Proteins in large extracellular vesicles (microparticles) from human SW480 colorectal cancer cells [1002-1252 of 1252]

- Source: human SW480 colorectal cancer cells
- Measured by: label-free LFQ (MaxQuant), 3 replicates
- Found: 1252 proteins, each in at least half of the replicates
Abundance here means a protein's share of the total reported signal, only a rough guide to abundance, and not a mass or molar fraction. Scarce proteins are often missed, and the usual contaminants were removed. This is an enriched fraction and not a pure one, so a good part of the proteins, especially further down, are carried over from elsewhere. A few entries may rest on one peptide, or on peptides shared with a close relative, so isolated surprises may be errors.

| rank | gene name | protein id | abundance (ppm) | seen in | annotated in |
| --- | --- | --- | --- | --- | --- |
| 1002 | RTCB | Q9Y3I0 | 30 | 3/3 | nucleus and cytoplasm |
| 1003 | CKAP5 | Q14008 | 30 | 3/3 | cytoplasm and cytoskeleton |
| 1004 | EFR3A | Q14156 | 30 | 2/3 | cell membrane and cytoplasm |
| 1005 | PSMF1 | Q5QPM7 | 30 | 3/3 |  |
| 1006 | NHSL1 | Q5SYE7 | 30 | 2/3 |  |
| 1007 | AP2S1 | M0R0N4 | 29 | 3/3 |  |
| 1008 | CDK5 | Q00535 | 29 | 3/3 | cytoplasm and nucleus |
| 1009 | MYO15B | A0A0J9YY01 | 29 | 3/3 |  |
| 1010 | IDE | P14735 | 29 | 3/3 | cytoplasm and cytosol |
| 1011 | VPS37B | Q9H9H4 | 29 | 2/3 | late endosome membrane |
| 1012 | OSBP | P22059 | 29 | 2/3 | cytoplasm and cytosol |
| 1013 | DYNLRB1 | Q9NP97 | 29 | 2/3 | cytoplasm and cytoskeleton |
| 1014 | PIR | O00625 | 29 | 3/3 | nucleus and cytoplasm |
| 1015 | PRKCI | P41743 | 29 | 2/3 | cytoplasm and membrane |
| 1016 | PGM1 | P36871 | 29 | 3/3 | cytoplasm |
| 1017 | PHPT1 | Q9NRX4 | 29 | 3/3 | cytoplasm |
| 1018 | EIF5B | O60841 | 29 | 3/3 | cytoplasm |
| 1019 | PLCD1 | P51178 | 28 | 2/3 |  |
| 1020 | DCTN2 | Q13561 | 28 | 3/3 | cytoplasm and cytoskeleton |
| 1021 | PDIA4 | P13667 | 28 | 3/3 | endoplasmic reticulum and melanosome |
| 1022 | PALD1 | Q9ULE6 | 28 | 2/3 | cytoplasm and cytosol |
| 1023 | DDX1 | Q92499 | 28 | 3/3 | nucleus and cytoplasm |
| 1024 | PPP2R2A | P63151 | 27 | 3/3 |  |
| 1025 | GBE1 | Q04446 | 27 | 3/3 |  |
| 1026 | EIF3F | O00303 | 27 | 3/3 | cytoplasm |
| 1027 | TTLL12 | Q14166 | 27 | 3/3 | cytoplasm and midbody |
| 1028 | IGSF3 | O75054 | 27 | 2/3 | membrane |
| 1029 | CDH13 | P55290 | 27 | 2/3 | cell membrane and cytoplasm |
| 1030 | TXNRD1 | E9PIR7 | 27 | 3/3 |  |
| 1031 | DIAPH1 | A0A140T8Z0 | 27 | 3/3 |  |
| 1032 | ATP6V1E1 | P36543 | 27 | 3/3 | apical cell membrane and cytoplasmic vesicle |
| 1033 | TNPO1 | Q92973 | 27 | 2/3 | cytoplasm and nucleus |
| 1034 | COPB2 | P35606 | 27 | 3/3 | cytoplasm and cytosol |
| 1035 | DDR1 | Q08345 | 27 | 2/3 | cell membrane and secreted |
| 1036 | SNRPD2 | P62316 | 27 | 2/3 | cytoplasm and cytosol |
| 1037 | PAK4 | O96013 | 27 | 2/3 | cytoplasm |
| 1038 | FRMD8 | Q9BZ67 | 27 | 3/3 | cytoplasm and cytosol |
| 1039 | LYPLA1 | A0A087X1K9 | 27 | 2/3 |  |
| 1040 | AKR1C3 | S4R3Z2 | 27 | 2/3 |  |
| 1041 | FARSA | Q9Y285 | 26 | 3/3 | cytoplasm |
| 1042 | ZDHHC20 | Q5W0Z9 | 26 | 2/3 | Golgi and cell membrane |
| 1043 | G3BP1 | Q13283 | 26 | 2/3 | cytoplasm and cytosol |
| 1044 | CNNM4 | Q6P4Q7 | 26 | 3/3 | cell membrane |
| 1045 | TK1 | K7ERV3 | 26 | 3/3 |  |
| 1046 | EIF2S2 | P20042 | 26 | 2/3 | cytoplasm and cytosol |
| 1047 | TBC1D10A | B5MD46 | 26 | 3/3 |  |
| 1048 | GGCT | O75223 | 26 | 2/3 |  |
| 1049 | FMNL1 | O95466 | 25 | 3/3 | cytoplasm and cell membrane |
| 1050 | SEC24C | P53992 | 25 | 3/3 | cytoplasmic vesicle and copii-coated vesicle membrane |
| 1051 | PODXL | O00592 | 25 | 2/3 | apical cell membrane and cell projection |
| 1052 | COPB1 | P53618 | 25 | 3/3 | cytoplasm and Golgi |
| 1053 | ERO1A | Q96HE7 | 25 | 2/3 | endoplasmic reticulum and Golgi |
| 1054 | PHLDA1 | R4GND3 | 25 | 2/3 |  |
| 1055 | INPP5D | Q92835 | 25 | 3/3 | cytoplasm and cell membrane |
| 1056 | COPG1 | Q9Y678 | 25 | 3/3 | cytoplasm and Golgi |
| 1057 | NEU3 | Q9UQ49 | 25 | 2/3 | cell membrane and membrane |
| 1058 | SLC29A2 | Q14542 | 25 | 3/3 | apical cell membrane and basolateral cell membrane |
| 1059 | PFAS | O15067 | 25 | 3/3 | cytoplasm |
| 1060 | PPP2R5C | H0YJ75 | 25 | 2/3 |  |
| 1061 | PFKM | P08237 | 25 | 2/3 | cytoplasm |
| 1062 | PGRMC1 | O00264 | 25 | 2/3 | microsome membrane and smooth endoplasmic reticulum membrane |
| 1063 | SH3KBP1 | Q5JPT2 | 25 | 2/3 |  |
| 1064 | DYNC1I2 | Q13409 | 24 | 2/3 | cytoplasm and cytoskeleton |
| 1065 | SF3B1 | O75533 | 24 | 2/3 | nucleus |
| 1066 | CTPS1 | P17812 | 24 | 3/3 | cytoplasm and cytosol |
| 1067 | VPS26A | O75436 | 24 | 2/3 | cytoplasm and endosome membrane |
| 1068 | SPTBN2 | O15020 | 24 | 3/3 | cytoplasm and cytoskeleton |
| 1069 | ATP11C | Q8NB49 | 24 | 3/3 | cell membrane and endoplasmic reticulum |
| 1070 | RAE1 | P78406 | 24 | 2/3 | cytoplasm and nucleus |
| 1071 | CMIP | Q8IY22 | 24 | 3/3 | nucleus and cytoplasm |
| 1072 | EIF4A2 | Q14240 | 23 | 2/3 |  |
| 1073 | BLVRB | P30043 | 23 | 2/3 | cytoplasm |
| 1074 | RRM2 | P31350 | 23 | 2/3 | cytoplasm and nucleus |
| 1075 | RPL24 | C9JXB8 | 23 | 2/3 |  |
| 1076 | RPS27 | P42677 | 23 | 2/3 | cytoplasm and nucleus |
| 1077 | ATP9A | O75110 | 23 | 2/3 | early endosome membrane and recycling endosome membrane |
| 1078 | MEMO1 | Q9Y316 | 23 | 2/3 |  |
| 1079 | HNRNPH1 | G8JLB6 | 23 | 3/3 |  |
| 1080 | NAA15 | Q9BXJ9 | 23 | 3/3 | cytoplasm and nucleus |
| 1081 | PSMC1 | P62191 | 23 | 2/3 | cytoplasm and nucleus |
| 1082 | ACO1 | P21399 | 23 | 2/3 | cytoplasm and cytosol |
| 1083 | ULBP3 | Q9BZM4 | 23 | 3/3 | cell membrane |
| 1084 | CUTA | O60888 | 23 | 2/3 |  |
| 1085 | PRMT1 | E9PKG1 | 23 | 2/3 |  |
| 1086 | CTDSPL | O15194 | 23 | 3/3 | nucleus |
| 1087 | HM13 | Q8TCT9 | 22 | 2/3 | endoplasmic reticulum and membrane |
| 1088 | RAB8B | H0YNE9 | 22 | 3/3 |  |
| 1089 | LRRC59 | Q96AG4 | 22 | 3/3 | microsome membrane and endoplasmic reticulum |
| 1090 | CLTA | P09496 | 22 | 3/3 | cytoplasmic vesicle membrane and membrane |
| 1091 | MON2 | Q7Z3U7 | 22 | 2/3 | early endosome membrane |
| 1092 | CSK | P41240 | 22 | 3/3 | cytoplasm and cell membrane |
| 1093 | PDZD11 | Q5EBL8 | 21 | 2/3 | secreted and cytoplasm |
| 1094 | PI4KA | P42356 | 21 | 2/3 | cytoplasm and cell membrane |
| 1095 | CLNS1A | P54105 | 21 | 2/3 | cytoplasm and cytosol |
| 1096 | CSRP2 | F8VW96 | 21 | 2/3 |  |
| 1097 | EEPD1 | Q7L9B9 | 21 | 2/3 |  |
| 1098 | TMED10 | P49755 | 21 | 2/3 | endoplasmic reticulum and Golgi |
| 1099 | CCDC50 | Q8IVM0 | 21 | 2/3 | cytoplasm |
| 1100 | GNG10 | P50151 | 21 | 3/3 | cell membrane |
| 1101 | TPP2 | P29144 | 21 | 2/3 | cytoplasm and nucleus |
| 1102 | XRCC6 | P12956 | 21 | 3/3 | nucleus and chromosome |
| 1103 | COASY | Q13057 | 21 | 2/3 | cytoplasm and mitochondrion |
| 1104 | LARS1 | Q9P2J5 | 20 | 3/3 | cytoplasm |
| 1105 | HMGCS1 | Q01581 | 20 | 2/3 | cytoplasm |
| 1106 | ADSL | A0A1B0GWJ0 | 20 | 2/3 |  |
| 1107 | C2CD5 | Q86YS7 | 20 | 2/3 | cytoplasmic vesicle membrane and cytoplasm |
| 1108 | QPRT | Q15274 | 20 | 3/3 |  |
| 1109 | GMPS | P49915 | 20 | 2/3 | cytoplasm and cytosol |
| 1110 | XPO7 | E7ESC6 | 20 | 3/3 |  |
| 1111 | NECTIN2 | Q92692 | 20 | 2/3 | cell membrane |
| 1112 | VAC14 | Q08AM6 | 20 | 2/3 | endosome membrane and microsome membrane |
| 1113 | FXYD6 | Q9H0Q3 | 20 | 2/3 | cell membrane |
| 1114 | DYNC1LI1 | Q9Y6G9 | 20 | 3/3 | cytoplasm and chromosome |
| 1115 | EIF3G | O75821 | 20 | 2/3 | cytoplasm and nucleus |
| 1116 | FARSB | Q9NSD9 | 20 | 3/3 | cytoplasm |
| 1117 | RNF149 | F8WCD0 | 19 | 2/3 |  |
| 1118 | TOMM34 | Q15785 | 19 | 3/3 | cytoplasm and mitochondrion |
| 1119 | VAPB | O95292 | 19 | 2/3 | endoplasmic reticulum |
| 1120 | MTMR1 | F8WA39 | 19 | 2/3 |  |
| 1121 | SYT1 | P21579 | 19 | 3/3 | cytoplasmic vesicle and secretory vesicle membrane |
| 1122 | PTPA | A6PVN5 | 19 | 2/3 |  |
| 1123 | TPD52 | P55327 | 19 | 2/3 |  |
| 1124 | NAGK | C9JEV6 | 19 | 3/3 |  |
| 1125 | SMARCA5 | O60264 | 19 | 2/3 | nucleus and chromosome |
| 1126 | FGD4 | F8W1R0 | 19 | 3/3 |  |
| 1127 | GGH | Q92820 | 19 | 2/3 | secreted and extracellular space |
| 1128 | PKP4 | Q99569 | 19 | 2/3 | cell junction and desmosome |
| 1129 | PPP1R18 | Q6NYC8 | 19 | 2/3 | cytoplasm and cytoskeleton |
| 1130 | MME | P08473 | 19 | 3/3 | cell membrane |
| 1131 | DCTN1 | E7EX90 | 19 | 2/3 |  |
| 1132 | AIP | O00170 | 19 | 3/3 | cytoplasm |
| 1133 | GSR | P00390 | 18 | 2/3 | mitochondrion and cytoplasm |
| 1134 | COPS5 | Q92905 | 18 | 3/3 | cytoplasm and cytosol |
| 1135 | FKBP3 | Q00688 | 18 | 2/3 | nucleus |
| 1136 | NTMT1 | Q9BV86 | 18 | 2/3 | nucleus |
| 1137 | TYK2 | E9PPF2 | 18 | 2/3 |  |
| 1138 | RAB13 | P51153 | 18 | 2/3 | cell membrane and cytoplasmic vesicle membrane |
| 1139 | FBXO2 | Q9UK22 | 18 | 2/3 | cytoplasm and microsome membrane |
| 1140 | TAOK2 | Q9UL54 | 18 | 3/3 | cytoplasmic vesicle membrane and cytoplasm |
| 1141 | GCN1 | Q92616 | 18 | 3/3 | cytoplasm |
| 1142 | PBDC1 | Q9BVG4 | 18 | 2/3 |  |
| 1143 | COPZ1 | F8VVA7 | 17 | 3/3 |  |
| 1144 | DCTPP1 | Q9H773 | 17 | 2/3 | mitochondrion and nucleus |
| 1145 | PRKACA | P17612 | 17 | 2/3 | cytoplasm and cell membrane |
| 1146 | AIF1L | Q9BQI0 | 17 | 2/3 | cytoplasm and cytoskeleton |
| 1147 | SRM | P19623 | 17 | 2/3 |  |
| 1148 | PHLDA2 | Q53GA4 | 17 | 3/3 | cytoplasm and membrane |
| 1149 | GALE | Q14376 | 17 | 2/3 |  |
| 1150 | EIF3C | Q99613 | 17 | 3/3 | cytoplasm |
| 1151 | PPP6C | O00743 | 17 | 2/3 | mitochondrion and cytoplasm |
| 1152 | CMTM6 | Q9NX76 | 17 | 2/3 | cell membrane and early endosome membrane |
| 1153 | HNRNPA3 | P51991 | 17 | 3/3 | nucleus |
| 1154 | SLCO4A1 | E1P5H9 | 17 | 2/3 |  |
| 1155 | PANX1 | Q96RD7 | 17 | 3/3 | cell membrane and endoplasmic reticulum |
| 1156 | SEC11A | H0YNG3 | 17 | 2/3 |  |
| 1157 | PICALM | Q13492 | 17 | 2/3 | cell membrane and membrane |
| 1158 | BTF3 | P20290 | 17 | 2/3 | cytoplasm and nucleus |
| 1159 | CEP55 | Q53EZ4 | 17 | 2/3 | cytoplasm and cytoskeleton |
| 1160 | RSPRY1 | Q96DX4 | 16 | 2/3 | secreted |
| 1161 | PRPF8 | Q6P2Q9 | 16 | 3/3 | nucleus |
| 1162 | CNTN1 | Q12860 | 16 | 2/3 | cell membrane |
| 1163 | PPME1 | Q9Y570 | 16 | 2/3 |  |
| 1164 | RPL32 | D3YTB1 | 16 | 3/3 |  |
| 1165 | KYAT1 | B7Z4W5 | 16 | 3/3 |  |
| 1166 | CNNM3 | Q8NE01 | 16 | 2/3 | cell membrane |
| 1167 | LMNA | P02545 | 16 | 3/3 | nucleus and nucleoplasm |
| 1168 | EIF5 | P55010 | 16 | 2/3 | cytoplasm |
| 1169 | AKAP12 | Q02952 | 16 | 3/3 | cytoplasm and cell cortex |
| 1170 | CHP1 | Q99653 | 16 | 2/3 | nucleus and cytoplasm |
| 1171 | COPS2 | P61201 | 16 | 3/3 | cytoplasm and nucleus |
| 1172 | FARP2 | O94887 | 16 | 2/3 |  |
| 1173 | ABCF1 | Q8NE71 | 16 | 2/3 | cytoplasm and nucleus |
| 1174 | SERPINH1 | P50454 | 16 | 2/3 | endoplasmic reticulum |
| 1175 | NMT1 | P30419 | 15 | 2/3 | cytoplasm and cytosol |
| 1176 | ITPKA | P23677 | 15 | 2/3 | cytoplasm and cytoskeleton |
| 1177 | MARK3 | P27448 | 15 | 3/3 | cell membrane and cell projection |
| 1178 | SLC26A6 | G3XAC1 | 15 | 2/3 |  |
| 1179 | GJB1 | P08034 | 15 | 2/3 | cell membrane and cell junction |
| 1180 | SORBS2 | H7BXR3 | 15 | 2/3 |  |
| 1181 | HNRNPF | P52597 | 15 | 3/3 | nucleus and nucleoplasm |
| 1182 | FERMT2 | Q96AC1 | 15 | 2/3 | cytoplasm and cell cortex |
| 1183 | PSEN1 | P49768 | 15 | 3/3 | endoplasmic reticulum and Golgi |
| 1184 | U2AF2 | K7ENG2 | 15 | 2/3 |  |
| 1185 | RPS6KA1 | E9PGT3 | 14 | 3/3 |  |
| 1186 | CHMP3 | Q9Y3E7 | 14 | 2/3 | cytoplasm and cytosol |
| 1187 | EHBP1L1 | Q8N3D4 | 14 | 2/3 | endosome |
| 1188 | HEBP2 | Q9Y5Z4 | 14 | 2/3 | cytoplasm and mitochondrion |
| 1189 | NEDD8 | F8VSA6 | 14 | 2/3 |  |
| 1190 | EXOC6 | E7EW84 | 14 | 2/3 |  |
| 1191 | TNS4 | Q8IZW8 | 14 | 3/3 | cell junction and focal adhesion |
| 1192 | PDCD5 | K7EQA1 | 14 | 3/3 |  |
| 1193 | RAB6B | Q9NRW1 | 14 | 2/3 | Golgi and endoplasmic reticulum |
| 1194 | UBR4 | Q5T4S7 | 14 | 3/3 | cytoplasm and cytoskeleton |
| 1195 | UNC45A | Q9H3U1 | 14 | 2/3 | cytoplasm and perinuclear region |
| 1196 | EIF4G1 | E7EX73 | 14 | 3/3 |  |
| 1197 | SNRPD3 | P62318 | 14 | 2/3 | cytoplasm and cytosol |
| 1198 | ROR2 | B1APY4 | 13 | 2/3 |  |
| 1199 | WDR48 | Q8TAF3 | 13 | 2/3 | nucleus and cytoplasm |
| 1200 | COMMD3 | Q9UBI1 | 13 | 2/3 | cytoplasm and nucleus |
| 1201 | CUL4A | Q13619 | 13 | 2/3 |  |
| 1202 | SNX33 | Q8WV41 | 13 | 2/3 | cytoplasm and cytosol |
| 1203 | RICTOR | Q6R327 | 13 | 2/3 | cell membrane and endoplasmic reticulum |
| 1204 | TGFBI | Q15582 | 13 | 2/3 | secreted and extracellular space |
| 1205 | CALU | O43852 | 13 | 2/3 | endoplasmic reticulum and Golgi |
| 1206 | TMC6 | Q7Z403 | 12 | 2/3 | endoplasmic reticulum and Golgi |
| 1207 | PRNP | A2A2V1 | 12 | 2/3 |  |
| 1208 | BUB3 | J3QT28 | 12 | 2/3 |  |
| 1209 | CDC42SE2 | Q9NRR3 | 12 | 2/3 | cytoplasm and cytoskeleton |
| 1210 | SERPINB9 | P50453 | 12 | 2/3 | cytoplasm |
| 1211 | RPS10 | P46783 | 12 | 3/3 | cytoplasm and nucleus |
| 1212 | WBP2 | K7EIJ0 | 12 | 2/3 |  |
| 1213 | ACYP1 | G3V2U7 | 12 | 2/3 |  |
| 1214 | PSMG1 | O95456 | 12 | 2/3 | cytoplasm and endoplasmic reticulum |
| 1215 | PDAP1 | Q13442 | 11 | 2/3 |  |
| 1216 | GSTT1 | P30711 | 11 | 2/3 | cytoplasm |
| 1217 | KIAA1671 | Q9BY89 | 11 | 2/3 |  |
| 1218 | ECE1 | B4DKB2 | 11 | 2/3 |  |
| 1219 | TNPO3 | Q9Y5L0 | 11 | 2/3 | nucleus and cytoplasm |
| 1220 | MAPKAP1 | Q9BPZ7 | 11 | 2/3 | cell membrane and endoplasmic reticulum |
| 1221 | LSM1 | O15116 | 11 | 2/3 | cytoplasm and p-body |
| 1222 | VARS1 | P26640 | 11 | 2/3 |  |
| 1223 | DDX39B | Q13838 | 11 | 3/3 | nucleus and cytoplasm |
| 1224 | FEN1 | P39748 | 10 | 2/3 | nucleus and nucleolus |
| 1225 | CS | B4DJV2 | 10 | 3/3 |  |
| 1226 | STK4 | Q13043 | 10 | 2/3 | cytoplasm and nucleus |
| 1227 | PPCS | Q9HAB8 | 10 | 2/3 |  |
| 1228 | NSF | I3L0N3 | 10 | 2/3 |  |
| 1229 | CDK16 | E5RGN0 | 10 | 2/3 |  |
| 1230 | HNRNPAB | D6R9P3 | 9.6 | 2/3 |  |
| 1231 | DUT | P33316 | 9.3 | 3/3 | nucleus and mitochondrion |
| 1232 | WLS | E9PKJ0 | 9.3 | 2/3 |  |
| 1233 | DHPS | M0R0V2 | 9 | 2/3 |  |
| 1234 | MAP4K4 | E7ENQ1 | 8.7 | 2/3 |  |
| 1235 | MRI1 | Q9BV20 | 8.1 | 2/3 | nucleus and cytoplasm |
| 1236 | ASAP1 | H0YBF7 | 8 | 2/3 |  |
| 1237 | ANKH | D6RGI5 | 7.9 | 2/3 |  |
| 1238 | SNRPD1 | P62314 | 7.9 | 2/3 | cytoplasm and cytosol |
| 1239 | ATRN | O75882 | 7.7 | 2/3 | cell membrane and secreted |
| 1240 | SMPDL3B | F8VWW8 | 7.4 | 2/3 |  |
| 1241 | VPS45 | Q9NRW7 | 6.4 | 2/3 | Golgi and endosome membrane |
| 1242 | PLK1 | P53350 | 6.2 | 3/3 | nucleus and chromosome |
| 1243 | SNRPN | J3QLE5 | 5.9 | 2/3 |  |
| 1244 | AP3M1 | Q9Y2T2 | 5.9 | 2/3 | Golgi and cytoplasmic vesicle membrane |
| 1245 | PPP2R5D | E9PFR3 | 5.8 | 2/3 |  |
| 1246 | PTPRG | P23470 | 5.7 | 2/3 | membrane |
| 1247 | NRP2 | O60462 | 5.5 | 2/3 | membrane and secreted |
| 1248 | PAK1 | Q13153 | 5.4 | 2/3 | cytoplasm and cell junction |
| 1249 | PROM1 | O43490 | 5.1 | 2/3 | apical cell membrane and cell projection |
| 1250 | ETFB | P38117 | 4.4 | 2/3 | mitochondrion |
| 1251 | COL18A1 | P39060 | 4.1 | 2/3 | secreted and extracellular space |
| 1252 | ECPAS | J3KN16 | 3.6 | 2/3 |  |